## ZNF316 (Zinc finger protein 316), Homo sapiens

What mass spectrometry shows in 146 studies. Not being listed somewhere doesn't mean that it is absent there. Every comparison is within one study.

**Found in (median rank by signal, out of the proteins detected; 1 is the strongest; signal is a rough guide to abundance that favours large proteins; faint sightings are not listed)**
* glioma stem cells; #2500 of 7000 (1 study)
* medulloblastoma tumor; #2700 of 8300 (1 study)
* prostate cancer organoids; #2800 of 7100 (1 study)
* D283 Med cells; #3300 of 9600 (1 study)
* SW620 cells; #2800 of 6800 (1 study)
* KM12C cells; #3000 of 6800 (1 study)
* neurons; #2800 of 5800 (1 study)
* Hep3B2.1-7 cells; #3000 of 6600 (1 study)
* KM12SM cells; #3200 of 6700 (1 study)
* double-positive cells; #3000 of 5800 (1 study)
* colon cancer cells; #3200 of 6100 (1 study)
* A375 cells; #3600 of 7900 (2 studies, 2000 to 5300)
* CD34+ hematopoietic stem/progenitor cells; #3400 of 7000 (1 study)
* VCaP cells; #3300 of 6300 (2 studies, 3000 to 3500)
* enteroids; #3300 of 6300 (1 study)
* skin tumor; #3400 of 6500 (1 study)
* H4 cells; #3000 of 5100 (1 study)
* KBM-7 cells; #3600 of 7500 (1 study)
* diffuse intrinsic pontine glioma cells; #2700 of 4100 (1 study)
* medulloblastoma; #3700 of 7700 (2 studies, 2700 to 4700)
* RC-K8 cells; #3700 of 7800 (1 study)
* SH-SY5Y cells; #3900 of 8000 (8 studies, middle half 3400 to 4900)
* pluripotent stem cell-derived neurons; #2800 of 4100 (1 study)
* brain organoids (Homo sapiens with Oropouche virus); #3200 of 5200 (1 study)
* T2 cells; #3100 of 4700 (1 study)
* NCI-H660 cells; #4400 of 9500 (1 study)
* iPSC-derived retinal pigment epithelium; #4000 of 7600 (1 study)
* Merkel cell carcinoma xenograft tumor (Homo sapiens with Mus musculus); #4800 of 11000 (1 study)
* U2OS cells; #3900 of 7000 (4 studies, 3300 to 4900)
* A-498 cells; #4000 of 7400 (1 study)
* BT-20 cells; #4300 of 8100 (1 study)
* HCT116 cells; #4300 of 8300 (5 studies, 3700 to 5400)
* neural progenitor cells; #4100 of 7300 (3 studies, 3500 to 4700)
* 1321N1 cells; #5000 of 11000 (1 study)
* HEK293T cells (Homo sapiens with Severe acute respiratory syndrome coronavirus 2); #3500 of 5200 (1 study)
* T-ALL cells; #4200 of 7500 (1 study)
* AMO-1 cells; #3500 of 5300 (1 study)
* 22Rv1 cells; #3900 of 6300 (2 studies, 2900 to 4900)
* MD55A3 cells; #4400 of 7700 (1 study)
* T47D cells; #4300 of 6900 (1 study)
* MCF-7 cells; #4400 of 7400 (11 studies, middle half 3800 to 4700)
* cerebral organoids; #4500 of 7500 (3 studies, 4400 to 4900)
* melanoma cells; #4500 of 7400 (1 study)
* K562 cells; #4400 of 7200 (4 studies, 3200 to 5600)
* HT-29 cells; #4200 of 6400 (2 studies, 2300 to 6200)
* iPSC-derived cardiomyocytes; #5600 of 11000 (1 study)
* glioblastoma cells; #4500 of 7200 (1 study)
* MDA-MB-468 cells; #5600 of 11000 (1 study)
* A549 cells; #4600 of 7300 (2 studies, 4500 to 4700)
* LS180 cells; #5600 of 11000 (1 study)
* iPSC-derived neuronal cells; #4700 of 7600 (1 study)
* HEK293 cells; #5000 of 8400 (6 studies, 1700 to 5800)
* JJN-3 cells; #5000 of 8400 (1 study)
* Jurkat cells; #4900 of 8000 (2 studies, 4500 to 5200)
* SNU-C5 cells; #4900 of 8000 (1 study)
* SK-MEL-28 cells; #5700 of 11000 (1 study)
* SNU-423 cells; #4500 of 6600 (1 study)
* LPS141 cells; #4500 of 6600 (1 study)
* SNU-C5 cells (Homo sapiens with Escherichia coli); #5300 of 9100 (1 study)
* iPSC-derived neural cells; #5100 of 8300 (1 study)
* H460 cells; #4500 of 6500 (1 study)
* RKO cells; #4800 of 7300 (1 study)
* prostate cancer cells; #5500 of 9600 (1 study)
* iPSC-derived neurons; #5100 of 8200 (2 studies, 4900 to 5400)
* Ishikawa cells; #4700 of 6800 (1 study)
* PANC-1 cells; #5000 of 7800 (1 study)
* hESC-derived organoids; #4800 of 7200 (1 study)
* BT-549 cells; #4800 of 7000 (1 study)
* HT-1080 cells; #5400 of 8900 (1 study)
* Huh7 cells; #5600 of 9100 (2 studies, 4800 to 6400)
* mesenchymal stem cells; #5100 of 7500 (1 study)
* SK-MEL-2 cells; #5300 of 8000 (1 study)
* SK-N-BE(2) cells; #5200 of 7600 (1 study)
* Flp-In T-REx 293 cells; #5400 of 8300 (1 study)
* induced pluripotent stem cells; #5300 of 8000 (1 study)
* MDA-MB-231 cells; #5400 of 8200 (2 studies, 4700 to 6200)
* LNCaP cells; #5700 of 8800 (1 study)
* HEK293T cells; #5600 of 8600 (3 studies, 2500 to 6000)
* HaCaT cells; #5600 of 8400 (1 study)
* OCI-Ly1 cells; #5500 of 7900 (1 study)
* PC-3 cells; #5800 of 9000 (1 study)
* A549 cells (Homo sapiens with Influenza A virus); #5700 of 8600 (1 study)
* SK-MEL-147 cells; #5500 of 8000 (1 study)
* PSN1 cells; #6000 of 8900 (1 study)

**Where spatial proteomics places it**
* nucleus; NCI-H1568 cells, NCI-H1975 cells, NCI-H727 cells, Flp-In 293 cells, U2OS cells, HEK293 cells, iNeurons

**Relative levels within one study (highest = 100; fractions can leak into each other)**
* SUM185PE cells 100, HCC1937 cells 71, MDA-MB-453 cells 58, HCC1599 cells 57, down to HCC2157 cells 39
* CAL-33 cells 100, SK-N-AS cells 74, Jurkat cells 46, HEK293T cells 27

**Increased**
* human 22Rv1 prostate cancer cells vs human RWPE-1 benign prostate epithelial cells; 22Rv1 prostate cancer cells vs benign RWPE-1 cells, both in MEM: 3× (n=3)
* 10-week cortical organoids differentiated from human induced pluripotent stem cells vs human induced pluripotent stem cells (UCLiOO017-A-1 line); cortical organoids (IDMA medium) vs undifferentiated iPSCs: 3.1× (n=3)
* human neural stem cells differentiated in culture for 14 days vs human neural stem cells in culture; 14 days of differentiation (PBS) vs undifferentiated: 1.7× (n=3)
* embryoid bodies differentiated from human H9 embryonic stem cells vs human H9 embryonic stem cells; embryoid body differentiation vs undifferentiated stem cells: 1.3× (n=3)
* human HCT116 cells; indisulam (24 h) vs DMSO: 1.8× (n=6)
* human HEK293 wild-type cells; hypoxia (1% O2, 1 week) vs normoxia (21% O2): 1.9× (n=3)
* human HFFF-TERT fibroblasts; MG132 (from 2 h after infection) vs no MG132, in vaccinia virus infection at 12 h: 1.3× (n=3)
* human hiPSC-derived Ngn2-induced neurons vs human hiPSCs; Ngn2-induced neurons (18 days) vs hiPSCs: 4.7× (n=2)
* H9 human embryonic stem cells differentiating into induced neurons by NGN2 induction; day 4 vs day 0 of neuronal differentiation: 1.5× (n=2)
* H9 human embryonic stem cells differentiating into induced neurons by NGN2 induction; day 6 vs day 0 of neuronal differentiation: 1.6× (n=2)
* H9 human embryonic stem cells differentiating into induced neurons by NGN2 induction; day 8 vs day 0 of neuronal differentiation: 1.9× (n=2)
* H9 human embryonic stem cells differentiating into induced neurons by NGN2 induction; day 10 vs day 0 of neuronal differentiation: 1.9× (n=2)
* H9 human embryonic stem cells differentiating into induced neurons by NGN2 induction; day 12 vs day 0 of neuronal differentiation: 1.9× (n=2)
* human iPSC-derived cells carrying doxycycline-inducible NGN2, cultured feeder-free; day 7 of neuronal induction vs undifferentiated iPSCs: 6.7× (n=3)
* human iPSC-derived cells carrying doxycycline-inducible NGN2, cultured feeder-free; day 14 of neuronal induction vs undifferentiated iPSCs: 7.7× (n=3)
* human induced pluripotent stem cells differentiated into keratinocytes in culture; day 17 of differentiation vs day 0: 1.9× (n=5)
* human KOLF2.1J iPSCs differentiated into neurons in culture; day 3 of neuronal differentiation vs undifferentiated iPSCs: 1.6× (n=5)
* human KOLF2.1J iPSCs differentiated into neurons in culture; day 7 of neuronal differentiation vs undifferentiated iPSCs: 3.6× (n=5)
* human KOLF2.1J iPSCs differentiated into neurons in culture; day 10 of neuronal differentiation vs undifferentiated iPSCs: 3.2× (n=5)
* human KOLF2.1J iPSCs differentiated into neurons in culture; day 14 of neuronal differentiation vs undifferentiated iPSCs: 2.7× (n=5); this study has 2 more such comparisons
* human Ff-I01 iPSCs differentiated into hepatocyte-like cells in 2D culture; day 4 of differentiation vs day 0 iPSCs: 2.1× (n=2)
* human Ff-I01 iPSCs differentiated into hepatocyte-like cells in 2D culture; day 9 of differentiation vs day 0 iPSCs: 2× (n=3)
* human Ff-I01 iPSCs differentiated into hepatocyte-like cells in 2D culture; day 11 of differentiation vs day 0 iPSCs: 2.7× (n=3)
* human jejunal enteroids derived from adult stem cells; apical-out suspension culture vs Matrigel culture, both in differentiation medium for 6 days: 20× (n=4)
* human K562 cells with SNORD127 gene inactivated; PMA vs untreated, in SNORD127-inactivated cells: 2.3× (n=3)
* immortalized human KM155C25 skeletal muscle satellite cells; differentiation day 1 (24 h) vs proliferating myoblasts (day -1): 1.3× (n=3)
* immortalized human KM155C25 skeletal muscle satellite cells; differentiation day 2 (48 h) vs proliferating myoblasts (day -1): 1.3× (n=3)
* human LNCaP prostate cancer cells vs human RWPE-1 benign prostate epithelial cells; LNCaP prostate cancer cells vs benign RWPE-1 cells, both in MEM: 1.6× (n=3)
* human LUHMES cells differentiated towards neurons in culture; day 15 of differentiation vs day 0, wild type: 3× (n=3)
* human MIA PaCa-2 pancreatic cancer cells; hydroxychloroquine vs water control: quantified only in HCQ (n=3)
* human SH-SY5Y neuroblastoma cells; differentiated vs undifferentiated, wild type: 1.5× (n=3)

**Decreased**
* primary B cells isolated from human peripheral blood and cultured; EBV infection (2 days) vs uninfected: 1.4× (n=3)
* primary B cells isolated from human peripheral blood and cultured; EBV infection (4 days) vs uninfected: 1.9× (n=3)
* primary B cells isolated from human peripheral blood and cultured; EBV infection (7 days) vs uninfected: 2.1× (n=3)
* primary B cells isolated from human peripheral blood and cultured; EBV infection (14 days) vs uninfected: 2× (n=3)
* primary B cells isolated from human peripheral blood and cultured; EBV infection (28 days) vs uninfected: 2.1× (n=3)
* embryoid bodies differentiated from human hi12 iPSCs vs human hi12 induced pluripotent stem cells; embryoid bodies vs iPSCs: 1.4× (n=3)
* patient-derived GNS166 glioma stem cells cultured as adherent neural stem cell cultures; 5 µM FRB44 vs untreated: 1.8× (n=4)
* patient-derived GNS166 glioma stem cells cultured as adherent neural stem cell cultures; 5 µM FRB56 vs untreated: 2.1× (n=4)
* human GSC456 glioblastoma stem cells; YRDC knockdown vs control knockdown, both in high threonine medium: 1.3× (n=4)
* human HCT116 colorectal cancer cells; BRG1 knockout after 8 months vs early time point: 1.4× (n=2)
* CD34-positive hematopoietic stem cells from mobilized peripheral blood of healthy donors, expanded in vitro; 14 days on 2D polystyrene vs day 0: 2.3× (n=4)
* CD34-positive hematopoietic stem cells from mobilized peripheral blood of healthy donors, expanded in vitro; 14 days on 3D PDMS scaffolds vs day 0: 1.9× (n=4)
* proliferative early-passage human IMR90 lung fibroblasts; Inflachromene (5 days) vs untreated: 1.7× (n=3)
* human MCF-7 breast cancer cells FACS-sorted from 3D spheroids; co-culture with neural progenitor cells vs spheroids alone: 1.6× (n=4)
* human MDA-MB-231 breast cancer cells; palbociclib (7 days) vs DMSO, in serum-containing medium: 1.3× (n=2)
* human MDA-MB-231 breast cancer cells; palbociclib (7 days) vs DMSO, serum-free medium for the last 24 h: 1.3× (n=3)
* human PaTu-8902 pancreatic cancer cells; 5 uM brequinar (7 days) vs DMSO: 1.6× (n=3)

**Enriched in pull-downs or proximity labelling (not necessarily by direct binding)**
* engineered vascular tissues (fibrin-based 3D hydrogels) from primary human aortic smooth muscle cells, deglycosylated; guanidine-extracted ECM-enriched fraction vs tissue lysis buffer soluble fraction: 9.4× (n=7)
* anti-GFP pull-downs from human HEK293T cells transiently expressing GFP-fusion proteins; GFP-TRIB3 pull-down vs GFP alone: quantified only in TRIB3 WT (n=3)
* anti-GFP pull-downs from human HEK293T cells transiently expressing GFP-fusion proteins; GFP-TRIB3 N-terminal deletion pull-down vs GFP alone: quantified only in TRIB3 dN (n=3)
* anti-GFP pull-downs from human HEK293T cells transiently expressing GFP-fusion proteins; GFP-TRIB3 C-terminal deletion pull-down vs GFP alone: quantified only in TRIB3 dC (n=3)
* streptavidin pull-downs with biotinylated monobodies from human K562 cell lysate; AS25 monobody pull-down vs HA4 Y87A control monobody pull-down: quantified only in AS25 (n=3)
* His6-tagged bait pull-downs on m-IMAC columns from human MCF-7 cell lysate; His6-Max pull-down vs His6-GFP control pull-down: 3.5× (n=3, technical repeats)
* neutravidin pull-downs of biotinylated proteins from human NB4 cells expressing BirA ligase; C/EBPα p42-BirA vs BirA alone: 2.9× (n=8)
* neutravidin pull-downs of biotinylated proteins from human NB4 cells expressing BirA ligase; C/EBPα p30-BirA vs BirA alone: 4.8× (n=4)
* anti-FLAG pull-downs from human U2OS cells overexpressing N-terminally FLAG-tagged constructs; FLAG-MRG15 wild type pull-down vs empty vector, no UV: quantified only in WT no UV (n=2)

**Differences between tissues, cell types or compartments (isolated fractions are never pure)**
* Homo sapiens CD4+ T cells; nucleus vs cytosol, resting cells: 2× higher (n=3)
* Homo sapiens; hSYN1::dTomato+ neurons vs SOX2::EGFP+ progenitors at day 40: 1.4× higher (n=3)

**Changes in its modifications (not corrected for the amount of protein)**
* S10 phosphorylation (A6NFI3): human OVCAR5 ovarian cancer cells; cisplatin for 24 h vs untreated, V5-CT45 cells: 1.7× lower (n=4)
* S10 phosphorylation (A6NFI3): human U251 glioblastoma cells; 10 µM ALGERNON (72 h) vs untreated: 1.5× lower (n=4)
* S112 phosphorylation (A6NFI3): human BL-2 Burkitt lymphoma cells; 30 min anti-IgM stimulation vs unstimulated, both with DMSO solvent: 1.5× lower (n=2)
* S112 phosphorylation (A6NFI3): human cardiac myocytes (HCM) in culture; 10% serum (10 min) vs untreated: 13× lower (n=4)
* S112 phosphorylation (A6NFI3): human DLD-1 cells; 10% serum (10 min) vs untreated: 5.2× lower (n=4)
* S112 phosphorylation (A6NFI3): human Jurkat T cells; activation for 15 min vs unstimulated: 1.9× lower (n=3)
* S112 phosphorylation (A6NFI3): human Jurkat T cells; activation for 6 h vs unstimulated: 2.5× lower (n=3)
* S112 phosphorylation (A6NFI3): human Jurkat T cells; activation for 18 h vs unstimulated: 2.1× lower (n=3)
* S112 phosphorylation (A6NFI3): human OVCAR5 ovarian cancer cells; cisplatin for 24 h vs untreated, V5 control cells: 2.1× lower (n=4)
* S112 phosphorylation (A6NFI3): human OVCAR5 ovarian cancer cells; cisplatin for 24 h vs untreated, V5-CT45 cells: 3.6× lower (n=4)
* S112 phosphorylation (A6NFI3): human retinal pigment epithelial cells; okadaic acid vs untreated: 1.5× lower (n=3)
* S112 phosphorylation (A6NFI3): human skin-derived mast cells cultured from skin; SCF (8 min) vs untreated: 2.4× lower (n=3)
* S112 phosphorylation (A6NFI3): human skin-derived mast cells cultured from skin; SCF (30 min) vs untreated: 2.8× lower (n=3)
* S112 phosphorylation (A6NFI3): human skin-derived mast cells cultured from foreskin tissue; SCF (8 min) vs untreated: 2.4× lower (n=3)
* S112 phosphorylation (A6NFI3): human skin-derived mast cells cultured from foreskin tissue; SCF (30 min) vs untreated: 2.8× lower (n=3)
* S112 phosphorylation (A6NFI3): human pluripotent stem cells differentiating into cerebral organoids; 4 days vs 0 min of differentiation: 1.7× higher (n=4)
* S112 phosphorylation (A6NFI3): human pluripotent stem cells differentiating into cerebral organoids; 8 days vs 0 min of differentiation: 2× higher (n=4)